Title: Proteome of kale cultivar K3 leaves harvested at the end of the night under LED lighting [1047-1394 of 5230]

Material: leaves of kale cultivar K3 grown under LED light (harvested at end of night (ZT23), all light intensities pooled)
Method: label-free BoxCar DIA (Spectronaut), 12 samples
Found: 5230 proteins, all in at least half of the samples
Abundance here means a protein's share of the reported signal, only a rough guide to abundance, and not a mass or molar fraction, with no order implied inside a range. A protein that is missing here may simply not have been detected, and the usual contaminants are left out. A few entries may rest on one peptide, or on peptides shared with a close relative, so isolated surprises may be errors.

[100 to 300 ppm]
Non-specific lipid-transfer protein (A0A0D2ZX73); Phospho-2-dehydro-3-deoxyheptonate aldolase (A0A0D3A124); Fe-S_biosyn domain-containing protein (A0A0D3A1A6); Coatomer subunit beta (A0A0D3A2V3); Derlin (A0A0D3A3I2); Non-specific serine/threonine protein kinase (A0A0D3A465); FAD-binding PCMH-type domain-containing protein (A0A0D3A4N1); Dolichyl-diphosphooligosaccharide--protein glycosyltransferase subunit 2 (A0A0D3A4S1); Reticulon-like protein (A0A0D3A5N1); PNP_UDP_1 domain-containing protein (A0A0D3A5Y2); Uncharacterized protein (A0A0D3A7E4); ATP-dependent Clp protease proteolytic subunit (A0A0D3A7F3); L-arabinokinase (A0A0D3A7R8); RRM domain-containing protein (A0A0D3AB14); DUF1995 domain-containing protein (A0A0D3AC14); Regulatory protein RecX (A0A0D3AE09); Ribosomal_S10 domain-containing protein (A0A0D3AE24); Phosphoglycerate kinase (A0A0D3AE60); HATPase_c domain-containing protein (A0A0D3AF38).
DNA gyrase subunit B (A0A0D3AHR0); TOG domain-containing protein (A0A0D3AK08); Ribosomal_S10 domain-containing protein (A0A0D3AMY0); Peptidylprolyl isomerase (A0A0D3AQF3); DNA/RNA-binding protein Alba-like domain-containing protein (A0A0D3AQX7); UBC core domain-containing protein (A0A0D3ARJ5); Nucleoside diphosphate kinase (A0A0D3AT44); J domain-containing protein (A0A0D3AVA2); PHB domain-containing protein (A0A0D3AVQ4); Cytochrome P450 (A0A0D3AVW8); Isoleucyl-tRNA synthetase (A0A0D3AX03); Uncharacterized protein (A0A0D3AYT9); Peptidase M50 domain-containing protein (A0A0D3AZW3); tRNA dimethylallyltransferase (A0A0D3B213); 20 kDa chaperonin, chloroplastic (A0A0D3B249); NAD(P)H-quinone oxidoreductase subunit N, chloroplastic (A0A0D3B2V6); SOUL heme-binding family protein (A0A0D3B5I3); CP12 domain-containing protein (A0A0D3B743); Endoglucanase (A0A0D3B7N3).
Reticulon-like protein (A0A0D3B848); CS domain-containing protein (A0A0D3B8T5); Isopentenyl-diphosphate Delta-isomerase (A0A0D3B9G7); S12 (A0A0D3BAC7); NAC-A/B domain-containing protein (A0A0D3BAX8); Glutathione reductase (A0A0D3BD02); Threonyl-tRNA synthetase (A0A0D3BDF2); Lipocln_cytosolic_FA-bd_dom domain-containing protein (A0A0D3BGF3); Ubiquitin thioesterase (A0A0D3BIJ7); Coatomer subunit beta (A0A0D3BLZ9); EF-hand domain-containing protein (A0A0D3BMU8); Photosystem I reaction center subunit V, chloroplastic (A0A0D3BNB1); 60S ribosomal protein L38 (A0A0D3BPJ8); Peptidyl-prolyl cis-trans isomerase (A0A0D3BQT0); 30S ribosomal protein S31, chloroplastic (A0A0D3BQZ8); Aldo_ket_red domain-containing protein (A0A0D3BR39); [Acyl-carrier-protein] S-malonyltransferase (A0A0D3BTL0); Eukaryotic translation initiation factor 3 subunit E (A0A0D3BXB1); Sacchrp_dh_NADP domain-containing protein (A0A0D3BZU0).
5'-deoxynucleotidase (A0A0D3C1L2); Proteasome subunit alpha type (A0A0D3C289); Rab-GAP TBC domain-containing protein (A0A0D3C363); Caleosin (A0A0D3C3W8); Uncharacterized protein (A0A0D3C5J2); Pectinesterase (A0A0D3C770); FAS1 domain-containing protein (A0A0D3C7E8); Uncharacterized protein (A0A0D3C8T8); Glycinamide ribonucleotide synthetase (A0A0D3C8V9); glutathione transferase (A0A0D3C912); ATP-dependent Clp protease proteolytic subunit (A0A0D3C9M6); Uncharacterized protein (A0A0D3CA16); Pinin_SDK_memA domain-containing protein (A0A0D3CAE7); Ketose-bisphosphate aldolase class-II family protein (A0A0D3CB62); Cysteine dioxygenase (A0A0D3CB88); Plastocyanin (A0A0D3CBR0); Plastid transcriptionally active 6 (A0A0D3CC55); Phosphoglucomutase (alpha-D-glucose-1,6-bisphosphate-dependent) (A0A0D3CCM8); Coatomer subunit epsilon (A0A0D3CEY8).
Uncharacterized protein (A0A0D3CFN0); Uroporphyrinogen decarboxylase (A0A0D3CK19); ArsA_ATPase domain-containing protein (A0A0D3CLG9); Sieve element occlusion N-terminal domain-containing protein (A0A0D3CNC5); Uncharacterized protein (A0A0D3CND9); Dihydrolipoamide acetyltransferase component of pyruvate dehydrogenase complex (A0A0D3CRS4); Fructose-bisphosphate aldolase (A0A0D3CTI0); Ribosomal protein L6 N-terminal domain-containing protein (A0A0D3CWR7); Beta-ketoacyl-[acyl-carrier-protein] synthase I (A0A0D3D0S0); PsbP domain-containing protein (A0A0D3D1B1); Photosystem II 10 kDa polypeptide, chloroplastic (A0A0D3D1Q7); Succinate-semialdehyde dehydrogenase, mitochondrial (A0A0D3D1U5); ADP,ATP carrier protein (A0A0D3D223); Profilin (A0A0D3D2J1); SAM domain-containing protein (A0A0D3DBU1); 40S ribosomal protein S19 (A0A0D3DDI5); ABC transporter E family member 2 (A0A0D3DF04); 26S proteasome non-ATPase regulatory subunit 2 homolog (A0A0D3DGL6); Fe-S cluster assembly factor HCF101, chloroplastic (A0A0D3DGN3).
Cysteine proteinase inhibitor (A0A0D3DM92); PRISE-like Rossmann-fold domain-containing protein (A0A0D3DMN6); Uncharacterized protein (A0A0D3DNQ7); HMA domain-containing protein (A0A0D3DPC1); KOW domain-containing protein (A0A0D3DQ03); Bidirectional sugar transporter SWEET (A0A0D3DRG7); Phosphopyruvate hydratase (A0A0D3DSN0); Large ribosomal subunit protein bL17c (A0A0D3DSZ1); AIR synthase (A0A0D3DT77); Ribosome-recycling factor, chloroplastic (A0A0D3DVA0); WD_REPEATS_REGION domain-containing protein (A0A0D3DVB5); Glutathione synthetase (A0A0D3E128); 14_3_3 domain-containing protein (A0A0D3E2C2); Importin N-terminal domain-containing protein (A0A0D3E331); Nucleosome assembly protein (A0A0D3E3H1); ADP-ribosyl cyclase/cyclic ADP-ribose hydrolase (A0A0D3E4F7); Glutamine amidotransferase (A0A0D3E4K2); STI1 domain-containing protein (A0A0D3E4P7); Uncharacterized protein (A0A0D3E5T2).
Trafficking protein particle complex subunit (A0A0D3E652); RRM domain-containing protein (A0A0D3E8P5); Eukaryotic translation initiation factor 3 subunit A (A0A0D3E9A4); Glycylpeptide N-tetradecanoyltransferase (A0A0D3EBY9); Xylose isomerase (A0A0D3EC68); Fatty acid hydroxylase domain-containing protein (A0A0D3EC84); Protein kinase domain-containing protein (A0A0D3ED25); 4-hydroxy-3-methylbut-2-en-1-yl diphosphate synthase (ferredoxin), chloroplastic (A0A0D3ED64); Uncharacterized protein (A0A0D3EE49); NAD(P)-bd_dom domain-containing protein (A0A0D3EEB1); RanBP2-type domain-containing protein (A0A0D3EEN3); U6 snRNA-associated Sm-like protein LSm4 (LSM4).

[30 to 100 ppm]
DUF1985 domain-containing protein (A0A0D2ZQB3); Cysteine-rich receptor-like protein kinase 2 (A0A0D2ZRV1); 3-oxoacyl-[acyl-carrier-protein] reductase (A0A0D2ZS27); 14_3_3 domain-containing protein (A0A0D2ZSK7); Uncharacterized protein (A0A0D2ZT35); Insulin-degrading enzyme-like 1, peroxisomal (A0A0D2ZUC0); RRM domain-containing protein (A0A0D2ZV31); Geranylgeranyl pyrophosphate synthase (A0A0D3A1G2); SH3 domain-containing protein (A0A0D3A1Y3); Protein TIC 22, chloroplastic (A0A0D3A296); Profilin (A0A0D3A3H9); Adenylosuccinate lyase (A0A0D3A438); Uncharacterized protein (A0A0D3A4F3); PGR5-like protein 1A, chloroplastic (A0A0D3A5B7); Glutamate--cysteine ligase (A0A0D3A5F0); Uncharacterized protein (A0A0D3A5R9); ADPRibase-Mn (A0A0D3A619); Superoxide dismutase (A0A0D3A662); Fibrillarin (A0A0D3A6C7); PPPDE domain-containing protein (A0A0D3A6D0); Glycerophosphodiester phosphodiesterase (A0A0D3A6Q5); RRM domain-containing protein (A0A0D3A6T1); DUF1517 domain-containing protein (A0A0D3A713); Peptidase_M24 domain-containing protein (A0A0D3A8A4); Glutamyl-tRNA reductase (A0A0D3AA31); Uncharacterized protein (A0A0D3ABM2); Sinigrinase (A0A0D3ACP5); Small ribosomal subunit protein bS20c (A0A0D3ADH9); (S)-2-hydroxy-acid oxidase (A0A0D3ADP2).
Pectinesterase (A0A0D3ADQ2); Ubiquitinyl hydrolase 1 (A0A0D3AEE0); T-complex protein 1 subunit eta (A0A0D3AEE3); Carboxypeptidase (A0A0D3AER2); Expansin (A0A0D3AHG4); Ubiquitinyl hydrolase 1 (A0A0D3AHZ4); Actin 7 (A0A0D3AIC2); NAD(P)-bd_dom domain-containing protein (A0A0D3AIG8); Hydrolase_4 domain-containing protein (A0A0D3AJB1); Acetohydroxy-acid synthase small subunit (A0A0D3AJB9); phosphoglucomutase (alpha-D-glucose-1,6-bisphosphate-dependent) (A0A0D3AJJ5); tRNA dimethylallyltransferase (A0A0D3AK26); Germin-like protein (A0A0D3AK68); Copper transporter (A0A0D3AK77); Uncharacterized protein (A0A0D3AKE2); Pyruvate kinase (A0A0D3AMM2); Protein EXORDIUM-like 3 (A0A0D3AMX6); Prolyl endopeptidase (A0A0D3AQY5); Eukaryotic translation initiation factor 3 subunit A (A0A0D3AT16); Uncharacterized protein (A0A0D3AX01); Ribos_L4_asso_C domain-containing protein (A0A0D3AZH4); Cell division cycle protein 48 homolog (A0A0D3AZJ4); ACT domain-containing protein ACR (A0A0D3AZR0); Pyruvate kinase (A0A0D3B0C0); alpha-glucosidase (A0A0D3B0N8); CN hydrolase domain-containing protein (A0A0D3B0R0); BAH domain-containing protein (A0A0D3B3B5); Trans-cinnamate 4-monooxygenase (A0A0D3B488); Glutathione transferase (A0A0D3B4A6).
PfkB domain-containing protein (A0A0D3B4E0); BTB domain-containing protein (A0A0D3B5K7); Eukaryotic translation initiation factor 3 subunit F (A0A0D3B5Y5); Aconitase_C domain-containing protein (A0A0D3B6G1); Serine/threonine-protein phosphatase 2A activator (A0A0D3B8D8); Uncharacterized protein (A0A0D3BAP0); ALA-interacting subunit (A0A0D3BAZ9); TPR_REGION domain-containing protein (A0A0D3BB77); Beta-amylase (A0A0D3BD09); Proline iminopeptidase (A0A0D3BDN3); AAA domain-containing protein (A0A0D3BEG7); ADP-ribosylation factor-like protein 8A (A0A0D3BEK7); NADH dehydrogenase [ubiquinone] iron-sulfur protein 4, mitochondrial (A0A0D3BEL0); Histidinol dehydrogenase, chloroplastic (A0A0D3BFA9); Tubulin beta chain (A0A0D3BFN8); Lipase_GDSL domain-containing protein (A0A0D3BIW1); RRM domain-containing protein (A0A0D3BJE9); Threonine synthase (A0A0D3BMA5); Uncharacterized protein (A0A0D3BNC7); Peptidase_S9 domain-containing protein (A0A0D3BND8); AMP-binding domain-containing protein (A0A0D3BNM7); Amylomaltase (A0A0D3BNZ5); Guanosine nucleotide diphosphate dissociation inhibitor (A0A0D3BPP7); Ras-related protein RABH1b (A0A0D3BPW1); S4 RNA-binding domain-containing protein (A0A0D3BQP0); Uncharacterized protein (A0A0D3BQS9); Non-specific lipid-transfer protein (A0A0D3BQU6); Glycine cleavage system H protein (A0A0D3BRY1); FAD-binding PCMH-type domain-containing protein (A0A0D3BS08).
Uncharacterized protein (A0A0D3BSH8); H15 domain-containing protein (A0A0D3BTG6); Osmotin-like protein (A0A0D3BU13); Uncharacterized protein (A0A0D3BUQ9); Maf-like protein (A0A0D3BUT6); Thioredoxin domain-containing protein (A0A0D3BVL7); Carbohydrate kinase PfkB domain-containing protein (A0A0D3BWV3); Triosephosphate isomerase, cytosolic (A0A0D3BXR0); ATP synthase subunit d, mitochondrial (A0A0D3BYJ6); AMP-binding domain-containing protein (A0A0D3BYS9); NADH dehydrogenase [ubiquinone] iron-sulfur protein 1, mitochondrial (A0A0D3BZF8); Glutaredoxin domain-containing protein (A0A0D3C059); S10_plectin domain-containing protein (A0A0D3C0G9); Metal-dependent protein hydrolase (A0A0D3C0M9); Uncharacterized protein (A0A0D3C133); 50S ribosomal protein L35 (A0A0D3C1N7); Protein-serine/threonine phosphatase (A0A0D3C1Z6); FAD_binding_3 domain-containing protein (A0A0D3C4D6); DUF7148 domain-containing protein (A0A0D3C4I3); Non-specific lipid-transfer protein (A0A0D3C500); Uncharacterized protein (A0A0D3C6A0); Protease Do-like PDZ domain-containing protein (A0A0D3C6S3); Aquaporin (A0A0D3C6T1); Pentacotripeptide-repeat region of PRORP domain-containing protein (A0A0D3C6W5); Clu domain-containing protein (A0A0D3C6Y6); Str_synth domain-containing protein (A0A0D3C8I4); LIM zinc-binding domain-containing protein (A0A0D3C8Z5); Uncharacterized protein (A0A0D3C9C6); Fumarylacetoacetase (A0A0D3C9R4).
Inosine-5'-monophosphate dehydrogenase (A0A0D3CAQ9); Sulfurtransferase (A0A0D3CAS2); Dipeptidylpeptidase IV N-terminal domain-containing protein (A0A0D3CC63); DNA-(apurinic or apyrimidinic site) lyase (A0A0D3CC68); TPR_REGION domain-containing protein (A0A0D3CCH5); Inositol-1-monophosphatase (A0A0D3CF43); Protein ABCI7, chloroplastic (A0A0D3CGN6); PKS_ER domain-containing protein (A0A0D3CIG1); phosphoethanolamine N-methyltransferase (A0A0D3CJ44); MAR-binding filament-like protein 1-1 (A0A0D3CJR1); PIFI-like Ig-like domain-containing protein (A0A0D3CJR9); Non-specific serine/threonine protein kinase (A0A0D3CK30); UDP-glucose 4,6-dehydratase (A0A0D3CK48); Pectinesterase (A0A0D3CKA4); GTP-binding protein EngA (A0A0D3CKZ0); Peptidylprolyl isomerase (A0A0D3CLJ1); Elongation factor P (A0A0D3CLW2); DOMON domain-containing protein (A0A0D3CM23); Beta_elim_lyase domain-containing protein (A0A0D3CMT2); Eukaryotic translation initiation factor 3 subunit M (A0A0D3CNA3); 3-hydroxyisobutyrate dehydrogenase-like 1, mitochondrial (A0A0D3CP07); Polyadenylate-binding protein (A0A0D3CPI3); Hydrolase_4 domain-containing protein (A0A0D3CQH2); AAI domain-containing protein (A0A0D3CQZ0); Sinigrinase (A0A0D3CRC8); 5-oxoprolinase (A0A0D3CSU3); Dynamin-type G domain-containing protein (A0A0D3CTE9); Glucan endo-1,3-beta-D-glucosidase (A0A0D3CTZ0); Magnesium-protoporphyrin IX monomethyl ester (oxidative) cyclase (A0A0D3CU75).
ABC transporter domain-containing protein (A0A0D3CVH6); Sodium/hydrogen exchanger (A0A0D3CVS5); Aminotran_1_2 domain-containing protein (A0A0D3CW45); U6 snRNA-associated Sm-like protein LSm3 (A0A0D3CWA6); Formylglycinamide ribonucleotide amidotransferase (A0A0D3CWP9); SnoaL-like domain-containing protein (A0A0D3CXB1); ATP-dependent Clp protease proteolytic subunit (A0A0D3CYF4); Trypsin inhibitor (A0A0D3D0B6); MATH domain-containing protein (A0A0D3D0E1); Smr domain-containing protein (A0A0D3D0Q7); T-complex protein 1 subunit epsilon (A0A0D3D6K0); 33 kDa subunit of oxygen evolving system of photosystem II (A0A0D3D8G5); Haloacid dehalogenase-like hydrolase domain-containing protein (A0A0D3D944); Transmembrane 9 superfamily member (A0A0D3DAA5); Dihydrolipoamide acetyltransferase component of pyruvate dehydrogenase complex (A0A0D3DAW5); Alpha-mannosidase (A0A0D3DB29); PDZ domain-containing protein (A0A0D3DBZ4); Type II protein arginine methyltransferase (A0A0D3DC46); EF-hand domain-containing protein (A0A0D3DC99); Threonyl-tRNA synthetase (A0A0D3DCJ6); Eukaryotic translation initiation factor 3 subunit L (A0A0D3DCS5); Protein PLASTID TRANSCRIPTIONALLY ACTIVE 7 (A0A0D3DD48); Exocyst subunit Exo70 family protein (A0A0D3DDH8); Uncharacterized protein (A0A0D3DE76); L-lactate dehydrogenase (A0A0D3DEK7); HABP4_PAI-RBP1 domain-containing protein (A0A0D3DEL8); Ribophorin II (A0A0D3DF85); Protein-serine/threonine phosphatase (A0A0D3DGG5); ABC transporter domain-containing protein (A0A0D3DI93).
Ribosomal protein L19 (A0A0D3DIK2); Photosystem II repair protein PSB27-H1, chloroplastic (A0A0D3DIP5); Aldo_ket_red domain-containing protein (A0A0D3DJ66); PI-PLC X domain-containing protein (A0A0D3DJH4); Glycerol-3-phosphate acyltransferase, chloroplastic (A0A0D3DKX9); Asparagine--tRNA ligase (A0A0D3DMF1); rRNA 2'-O-methyltransferase fibrillarin (A0A0D3DMW9); RRM domain-containing protein (A0A0D3DN33); ATP-dependent Clp protease proteolytic subunit (A0A0D3DP70); Tr-type G domain-containing protein (A0A0D3DPY8); Plastid lipid-associated protein/fibrillin conserved domain-containing protein (A0A0D3DQ49); Uncharacterized protein (A0A0D3DSH8); Chalcone-flavonone isomerase family protein (A0A0D3DT94); RRM domain-containing protein (A0A0D3DTR5); Uncharacterized protein (A0A0D3DU84); tRNA-binding domain-containing protein (A0A0D3DUG6); WPP domain-containing protein (A0A0D3DV97); TF-B3 domain-containing protein (A0A0D3DVL0); Nicotinate phosphoribosyltransferase (A0A0D3DVU6); Triosephosphate isomerase (A0A0D3DW97); MATH domain-containing protein (A0A0D3DWE5); Aspartic proteinase (A0A0D3DXV6); Protein-synthesizing GTPase (A0A0D3DZ24); Prohibitin (A0A0D3DZ41); Plastoquinol--plastocyanin reductase (A0A0D3E092); Cytochrome P450 (A0A0D3E0D5); Acetyl-CoA C-acetyltransferase (A0A0D3E0S7); Protein TIC 20 (A0A0D3E1D6); Ribosom_S30AE_C domain-containing protein (A0A0D3E1F7).
Subtilisin-like protease (A0A0D3E2H1); Subtilisin-like protease (A0A0D3E2H4); Threonine synthase (A0A0D3E3G6); Transmembrane 9 superfamily member (A0A0D3E3I4); Reticulon-like protein (A0A0D3E423); Pentatricopeptide repeat-containing protein (A0A0D3E498); RmlD_sub_bind domain-containing protein (A0A0D3E4M2); UBA domain-containing protein (A0A0D3E5I2); ATP-synt_DE_N domain-containing protein (A0A0D3E725); Uncharacterized protein (A0A0D3E767); 3'(2'),5'-bisphosphate nucleotidase (A0A0D3E829); HpcH_HpaI domain-containing protein (A0A0D3E910); Uncharacterized protein (A0A0D3EAX6); NAD(P)H dehydrogenase (quinone) (A0A0D3EB11); NEDD8-activating enzyme E1 catalytic subunit (A0A0D3EE41); Uncharacterized protein (A0A0D3EFE4); PCI domain-containing protein (A0A0D3EFK5); CBS domain-containing protein (A0A0D3EGC4); Thioredoxin domain-containing protein (A0A0D3EH97).